Proteome of FACS-sorted excitatory forebrain neurons from young mice (1 to 233 of 4660)

Neurons were dissociated from the cortex, hippocampus and striatum of 2–3-week-old mice expressing Cre recombinase under the CamKIIα promoter, which marks excitatory forebrain neurons, together with a Cre-dependent tdTomato reporter. Cells were enriched on a density gradient, and strongly tdTomato-positive, DAPI-negative, DRAQ5-positive cells were sorted by FACS before label-free proteomics. The material pools neurons with intact Atg5 and neurons in which Atg5, a gene essential for autophagosome formation, was deleted.

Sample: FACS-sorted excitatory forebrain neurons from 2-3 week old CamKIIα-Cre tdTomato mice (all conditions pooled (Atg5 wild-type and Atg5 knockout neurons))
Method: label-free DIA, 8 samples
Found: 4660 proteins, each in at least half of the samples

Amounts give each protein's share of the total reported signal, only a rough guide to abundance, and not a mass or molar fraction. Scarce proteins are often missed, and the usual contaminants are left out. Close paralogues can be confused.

1. H2ac21 – Histone H2A type 2-B — 49000 ppm
2. H4c1 – Histone H4 — 42000 ppm
3. H2bc21 – Histone H2B type 2-E — 34000 ppm
4. H3-5/H3c1/H3c2/… – Histone H3.3C — 26000 ppm
5. Eef1a1/Eef1a2 – Elongation factor 1-alpha 1 — 15000 ppm
6. Hnrnpa3 – Heterogeneous nuclear ribonucleoprotein A3 — 15000 ppm
7. Sfn/Ywhag/Ywhae/… – 14-3-3 protein sigma — 12000 ppm
8. H1-2/H1-3 – Histone H1.2 — 11000 ppm
9. Ckb – Creatine kinase B-type — 11000 ppm
10. Atp5f1b – ATP synthase F(1) complex catalytic subunit beta, mitochondrial — 11000 ppm
11. Hnrnpa2b1 – Heterogeneous nuclear ribonucleoproteins A2/B1 — 10000 ppm
12. Actb/Actg1 – Actin, cytoplasmic 1 — 9200 ppm
13. H2bc14/H2bc9/H2bc18/… – Histone H2B type 1-M — 7500 ppm
14. Hnrnpd – Heterogeneous nuclear ribonucleoprotein D0 — 7400 ppm
15. Hsp90ab1 – Heat shock protein HSP 90-beta — 6900 ppm
16. Atp5f1a – ATP synthase F(1) complex subunit alpha, mitochondrial — 6800 ppm
17. Hnrnpu – Heterogeneous nuclear ribonucleoprotein U — 6400 ppm
18. Tuba3a/Tuba4a/Tuba8 – Tubulin alpha-3 chain — 6100 ppm
19. Tuba1a – Tubulin alpha-1A chain — 5400 ppm
20. Camk2a – Calcium/calmodulin-dependent protein kinase type II subunit alpha — 5200 ppm
21. Slc25a4 – ADP/ATP translocase 1 — 5100 ppm
22. Tuba4a – Tubulin alpha-4A chain — 4900 ppm
23. Tubb5/Tubb2a/Tubb2b/… – Tubulin beta-5 chain — 4800 ppm
24. Mdh1 – Malate dehydrogenase, cytoplasmic — 4500 ppm
25. Ywhag – 14-3-3 protein gamma — 4400 ppm
26. Aldoa – Fructose-bisphosphate aldolase A — 4000 ppm
27. Fus – RNA-binding protein FUS — 3900 ppm
28. Rps25 – Small ribosomal subunit protein eS25 — 3900 ppm
29. H1-5 – Histone H1.5 — 3800 ppm
30. Hnrnpk – Heterogeneous nuclear ribonucleoprotein K — 3600 ppm
31. Dpysl2 – Dihydropyrimidinase-related protein 2 — 3500 ppm
32. Hnrnpab – Heterogeneous nuclear ribonucleoprotein A/B — 3400 ppm
33. Ywhaz – 14-3-3 protein zeta/delta — 3300 ppm
34. Nono – Non-POU domain-containing octamer-binding protein — 3200 ppm
35. Calr – Calreticulin — 3200 ppm
36. Tubb1/Tubb4b/Tubb5/… – Tubulin beta-1 chain — 3100 ppm
37. Pdia3 – Protein disulfide-isomerase A3 — 3000 ppm
38. Ldhb – L-lactate dehydrogenase B chain — 3000 ppm
39. Rps3 – Small ribosomal subunit protein uS3 — 2900 ppm
40. Slc25a3 – Solute carrier family 25 member 3 — 2900 ppm
41. Rpl22 – Large ribosomal subunit protein eL22 — 2900 ppm
42. Hspa8 – Heat shock cognate 71 kDa protein — 2800 ppm
43. Hnrnpdl – Heterogeneous nuclear ribonucleoprotein D-like — 2800 ppm
44. Pld3 – 5'-3' exonuclease PLD3 — 2800 ppm
45. Hmgb1 – High mobility group protein B1 — 2800 ppm
46. Ywhae – 14-3-3 protein epsilon — 2600 ppm
47. Rbmxl1/Rbmx – RNA binding motif protein, X-linked-like-1 — 2600 ppm
48. Pura – Transcriptional activator protein Pur-alpha — 2600 ppm
49. H1-4 – Histone H1.4 — 2600 ppm
50. Rps13 – Small ribosomal subunit protein uS15 — 2500 ppm
51. Hspa5 – Endoplasmic reticulum chaperone BiP — 2400 ppm
52. Srsf3 – Serine/arginine-rich splicing factor 3 — 2400 ppm
53. Aco2 – Aconitate hydratase, mitochondrial — 2300 ppm
54. Rpl38 – Large ribosomal subunit protein eL38 — 2300 ppm
55. Eef1a2 – Elongation factor 1-alpha 2 — 2300 ppm
56. Rps16 – Small ribosomal subunit protein uS9 — 2300 ppm
57. Hsp90b1 – Endoplasmin — 2200 ppm
58. Sfpq – Splicing factor, proline- and glutamine-rich — 2200 ppm
59. Matr3 – Matrin-3 — 2200 ppm
60. Gapdh – Glyceraldehyde-3-phosphate dehydrogenase — 2200 ppm
61. Hnrnpl – Heterogeneous nuclear ribonucleoprotein L — 2200 ppm
62. Ddx5 – Probable ATP-dependent RNA helicase DDX5 — 2100 ppm
63. Rpl10a – Large ribosomal subunit protein uL1 — 2100 ppm
64. Ywhah – 14-3-3 protein eta — 2100 ppm
65. Anp32a – Acidic leucine-rich nuclear phosphoprotein 32 family member A — 2100 ppm
66. Sub1 – Activated RNA polymerase II transcriptional coactivator p15 — 2100 ppm
67. Ncl – Nucleolin — 2100 ppm
68. Cfl1 – Cofilin-1 — 2000 ppm
69. Rack1 – Small ribosomal subunit protein RACK1 — 2000 ppm
70. Lmnb1 – Lamin-B1 — 1900 ppm
71. Syncrip – Heterogeneous nuclear ribonucleoprotein Q — 1900 ppm
72. Rps3a – Small ribosomal subunit protein eS1 — 1900 ppm
73. Ppib – Peptidyl-prolyl cis-trans isomerase B — 1900 ppm
74. Eef1g – Elongation factor 1-gamma — 1900 ppm
75. Rps27a – Ubiquitin-ribosomal protein eS31 fusion protein — 1900 ppm
76. Hnrnpa1 – Heterogeneous nuclear ribonucleoprotein A1 — 1800 ppm
77. Hnrnpul2 – Heterogeneous nuclear ribonucleoprotein U-like protein 2 — 1800 ppm
78. Snrpd2 – Small nuclear ribonucleoprotein Sm D2 — 1800 ppm
79. Nsf – Vesicle-fusing ATPase — 1800 ppm
80. Rpl26 – Large ribosomal subunit protein uL24 — 1800 ppm
81. Rpl27 – Large ribosomal subunit protein eL27 — 1800 ppm
82. Eno1 – Alpha-enolase — 1800 ppm
83. Mdh2 – Malate dehydrogenase, mitochondrial — 1800 ppm
84. Srsf7 – Serine/arginine-rich splicing factor 7 — 1800 ppm
85. Tubb4b/Tubb5/Tubb2a/… – Tubulin beta-4B chain — 1800 ppm
86. Vdac2 – Non-selective voltage-gated ion channel VDAC2 — 1700 ppm
87. Eif4a2/Eif4a1 – Eukaryotic initiation factor 4A-II — 1700 ppm
88. Rps18 – Small ribosomal subunit protein uS13 — 1700 ppm
89. Vdac1 – Non-selective voltage-gated ion channel VDAC1 — 1700 ppm
90. Hsp90aa1 – Heat shock protein HSP 90-alpha — 1700 ppm
91. Ckmt1 – Creatine kinase U-type, mitochondrial — 1700 ppm
92. Ywhab – 14-3-3 protein beta/alpha — 1700 ppm
93. Arf2 – ADP-ribosylation factor 2 — 1700 ppm
94. Rps14 – Small ribosomal subunit protein uS11 — 1700 ppm
95. Rps19 – Small ribosomal subunit protein eS19 — 1700 ppm
96. Pkm – Pyruvate kinase PKM — 1700 ppm
97. Snrpd3 – Small nuclear ribonucleoprotein Sm D3 — 1600 ppm
98. Got2 – Aspartate aminotransferase, mitochondrial — 1600 ppm
99. Mtdh – Protein LYRIC — 1600 ppm
100. Tardbp – TAR DNA-binding protein 43 — 1600 ppm
101. Ran – GTP-binding nuclear protein Ran — 1600 ppm
102. Srsf2 – Serine/arginine-rich splicing factor 2 — 1500 ppm
103. Arf4/Arf5/Arf2 – ADP-ribosylation factor 4 — 1500 ppm
104. Ldha – L-lactate dehydrogenase A chain — 1500 ppm
105. Rps20 – Small ribosomal subunit protein uS10 — 1500 ppm
106. Cenpv – Centromere protein V — 1500 ppm
107. Rpl17 – Large ribosomal subunit protein uL22 — 1500 ppm
108. Prdx2 – Peroxiredoxin-2 — 1500 ppm
109. Atp2a2 – Sarcoplasmic/endoplasmic reticulum calcium ATPase 2 — 1400 ppm
110. Rpl6 – Large ribosomal subunit protein eL6 — 1400 ppm
111. Psip1 – PC4 and SFRS1-interacting protein — 1400 ppm
112. Oxct1 – Succinyl-CoA:3-ketoacid coenzyme A transferase 1, mitochondrial — 1400 ppm
113. Hnrnpm – Heterogeneous nuclear ribonucleoprotein M — 1400 ppm
114. Rpl12 – Large ribosomal subunit protein uL11 — 1400 ppm
115. Ddx39a/Ddx39b – ATP-dependent RNA helicase DDX39A — 1300 ppm
116. Mbp – Myelin basic protein — 1300 ppm
117. Rps26 – Small ribosomal subunit protein eS26 — 1300 ppm
118. Tubb4a – Tubulin beta-4A chain — 1300 ppm
119. Cs – Citrate synthase, mitochondrial — 1300 ppm
120. Tubb2a/Tubb2b – Tubulin beta-2A chain — 1300 ppm
121. Rpl35a – Large ribosomal subunit protein eL33 — 1300 ppm
122. H2az1/H2az2 – Histone H2A.Z — 1300 ppm
123. Uqcrfs1 – Cytochrome b-c1 complex subunit Rieske, mitochondrial — 1300 ppm
124. Slc25a5 – ADP/ATP translocase 2 — 1300 ppm
125. Cmas – N-acylneuraminate cytidylyltransferase — 1300 ppm
126. Rps11 – Small ribosomal subunit protein uS17 — 1200 ppm
127. Rpn1 – Dolichyl-diphosphooligosaccharide--protein glycosyltransferase subunit 1 — 1200 ppm
128. Gdi1 – Rab GDP dissociation inhibitor alpha — 1200 ppm
129. Rplp0 – Large ribosomal subunit protein uL10 — 1200 ppm
130. Atp5if1 – ATPase inhibitor, mitochondrial — 1200 ppm
131. Ppp3ca – Protein phosphatase 3 catalytic subunit alpha — 1200 ppm
132. Gnb4/Gnb1/Gnb2 – Guanine nucleotide-binding protein subunit beta-4 — 1200 ppm
133. Got1 – Aspartate aminotransferase, cytoplasmic — 1200 ppm
134. Pdha1 – Pyruvate dehydrogenase E1 component subunit alpha, somatic form, mitochondrial — 1200 ppm
135. Hnrnph1/Hnrnph2 – Heterogeneous nuclear ribonucleoprotein H — 1200 ppm
136. Npm1 – Nucleophosmin — 1200 ppm
137. Pdhb – Pyruvate dehydrogenase E1 component subunit beta, mitochondrial — 1200 ppm
138. Macroh2a1 – Core histone macro-H2A.1 — 1200 ppm
139. Hdac1/Hdac2 – Histone deacetylase 1 — 1200 ppm
140. Celf2 – CUGBP Elav-like family member 2 — 1200 ppm
141. Rps7 – Small ribosomal subunit protein eS7 — 1200 ppm
142. Elavl1 – ELAV-like protein 1 — 1200 ppm
143. Rpl13a – Large ribosomal subunit protein uL13 — 1200 ppm
144. Rpl23a – Large ribosomal subunit protein uL23 — 1200 ppm
145. Khsrp – Far upstream element-binding protein 2 — 1100 ppm
146. Dhx9 – ATP-dependent RNA helicase A — 1100 ppm
147. Trim28 – Transcription intermediary factor 1-beta — 1100 ppm
148. Rpl11 – Large ribosomal subunit protein uL5 — 1100 ppm
149. Atp5pb – ATP synthase peripheral stalk subunit b, mitochondrial — 1100 ppm
150. Pfn2 – Profilin-2 — 1100 ppm
151. Srsf1 – Serine/arginine-rich splicing factor 1 — 1100 ppm
152. Hnrnpc – Heterogeneous nuclear ribonucleoproteins C1/C2 — 1100 ppm
153. Plp1 – Myelin proteolipid protein — 1100 ppm
154. Atp5f1c – ATP synthase F(1) complex subunit gamma, mitochondrial — 1100 ppm
155. Rps9 – Small ribosomal subunit protein uS4 — 1100 ppm
156. Cltc – Clathrin heavy chain 1 — 1100 ppm
157. Rpl31 – Large ribosomal subunit protein eL31 — 1100 ppm
158. Purb – Transcriptional regulator protein Pur-beta — 1000 ppm
159. Aldoc – Fructose-bisphosphate aldolase C — 1000 ppm
160. Ssb – Lupus La protein homolog — 1000 ppm
161. Glul – Glutamine synthetase — 1000 ppm
162. Khdrbs1 – KH domain-containing, RNA-binding, signal transduction-associated protein 1 — 1000 ppm
163. Ddx1 – ATP-dependent RNA helicase DDX1 — 1000 ppm
164. Rps6 – Small ribosomal subunit protein eS6 — 1000 ppm
165. Uba1 – Ubiquitin-like modifier-activating enzyme 1 — 1000 ppm
166. Atp4a/Atp1a3/Atp1a2/… – Potassium-transporting ATPase alpha chain 1 — 1000 ppm
167. Gnao1 – Guanine nucleotide-binding protein G(o) subunit alpha — 990 ppm
168. Dld – Dihydrolipoyl dehydrogenase, mitochondrial — 990 ppm
169. Rpl8 – Large ribosomal subunit protein uL2 — 990 ppm
170. Crmp1 – Dihydropyrimidinase-related protein 1 — 990 ppm
171. Tkt – Transketolase — 980 ppm
172. Rpl7a – Large ribosomal subunit protein eL8 — 980 ppm
173. Hdgfl3 – Hepatoma-derived growth factor-related protein 3 — 980 ppm
174. Cox4i1 – Cytochrome c oxidase subunit 4 isoform 1, mitochondrial — 970 ppm
175. Eif4a3 – Eukaryotic initiation factor 4A-III — 960 ppm
176. Lmna – Prelamin-A/C — 960 ppm
177. Rps4x – Small ribosomal subunit protein eS4 — 960 ppm
178. Ywhaq – 14-3-3 protein theta — 960 ppm
179. Hp1bp3 – Heterochromatin protein 1-binding protein 3 — 950 ppm
180. Dync1h1 – Cytoplasmic dynein 1 heavy chain 1 — 950 ppm
181. Pabpc1 – Polyadenylate-binding protein 1 — 940 ppm
182. Atp6v1b2 – V-type proton ATPase subunit B, brain isoform — 940 ppm
183. Pa2g4 – Proliferation-associated protein 2G4 — 940 ppm
184. Rps15a – Small ribosomal subunit protein uS8 — 940 ppm
185. Snrpb/Snrpn – Small nuclear ribonucleoprotein-associated protein B — 930 ppm
186. Hnrnpf – Heterogeneous nuclear ribonucleoprotein F — 920 ppm
187. Tppp – Tubulin polymerization-promoting protein — 920 ppm
188. Cct8 – T-complex protein 1 subunit theta — 920 ppm
189. Pgam1 – Phosphoglycerate mutase 1 — 900 ppm
190. Hk1 – Hexokinase-1 — 900 ppm
191. P4hb – Protein disulfide-isomerase — 890 ppm
192. Celf1 – CUGBP Elav-like family member 1 — 890 ppm
193. Atp1b1 – Sodium/potassium-transporting ATPase subunit beta-1 — 880 ppm
194. Uqcrc2 – Cytochrome b-c1 complex subunit 2, mitochondrial — 880 ppm
195. Gpi – Glucose-6-phosphate isomerase — 880 ppm
196. Vcp – Transitional endoplasmic reticulum ATPase — 880 ppm
197. Rpl9 – Large ribosomal subunit protein uL6 — 880 ppm
198. H1-0 – Histone H1.0 — 870 ppm
199. Tubb3 – Tubulin beta-3 chain — 870 ppm
200. Ctsb – Cathepsin B — 860 ppm
201. Rpl7 – Large ribosomal subunit protein uL30 — 860 ppm
202. Map2 – Microtubule-associated protein 2 — 860 ppm
203. Uqcrc1 – Cytochrome b-c1 complex subunit 1, mitochondrial — 850 ppm
204. Rpl5 – Large ribosomal subunit protein uL18 — 850 ppm
205. Rtcb – RNA-splicing ligase RtcB homolog — 850 ppm
206. Dlat – Dihydrolipoyllysine-residue acetyltransferase component of pyruvate dehydrogenase complex, mitochondrial — 850 ppm
207. Canx – Calnexin — 840 ppm
208. Myef2 – Myelin expression factor 2 — 840 ppm
209. Dhx15 – ATP-dependent RNA helicase DHX15 — 830 ppm
210. Dnm1 – Dynamin-1 — 820 ppm
211. Pgk1 – Phosphoglycerate kinase 1 — 820 ppm
212. Pspc1 – Paraspeckle component 1 — 810 ppm
213. Stxbp1 – Syntaxin-binding protein 1 — 810 ppm
214. Epdr1 – Mammalian ependymin-related protein 1 — 810 ppm
215. Rpl14 – Large ribosomal subunit protein eL14 — 800 ppm
216. Naca – Nascent polypeptide-associated complex subunit alpha, muscle-specific form — 800 ppm
217. Tmed9 – Transmembrane emp24 domain-containing protein 9 — 800 ppm
218. Lrrc59 – Leucine-rich repeat-containing protein 59 — 800 ppm
219. Rpl13 – Large ribosomal subunit protein eL13 — 800 ppm
220. Ewsr1 – RNA-binding protein EWS — 800 ppm
221. Ptbp2 – Polypyrimidine tract-binding protein 2 — 790 ppm
222. U2af1 – Splicing factor U2AF 35 kDa subunit — 780 ppm
223. Yars1 – Tyrosine--tRNA ligase, cytoplasmic — 780 ppm
224. Glud1 – Glutamate dehydrogenase 1, mitochondrial — 780 ppm
225. Cnp – 2',3'-cyclic-nucleotide 3'-phosphodiesterase — 770 ppm
226. Taldo1 – Transaldolase — 760 ppm
227. Ppp2r1a – Serine/threonine-protein phosphatase 2A 65 kDa regulatory subunit A alpha isoform — 760 ppm
228. Ap2s1 – AP-2 complex subunit sigma — 760 ppm
229. Set – Protein SET — 760 ppm
230. Pcbp2 – Poly(rC)-binding protein 2 — 760 ppm
231. Tra2b – Transformer-2 protein homolog beta — 760 ppm
232. Pdia6 – Protein disulfide-isomerase A6 — 760 ppm
233. Atp6v1a – V-type proton ATPase catalytic subunit A — 750 ppm

Histones and heterogeneous nuclear ribonucleoproteins dominate the top, which suits sorted whole cells that keep their nuclei but have lost much of their neurites during dissociation. Neuronal markers such as CaMKII alpha and dihydropyrimidinase-related protein 2 rank high, alongside creatine kinase B, tubulins, 14-3-3 proteins and mitochondrial ATP synthase subunits. Enzymatic dissociation and sorting can stress cells and shift their proteome away from that of neurons in intact tissue.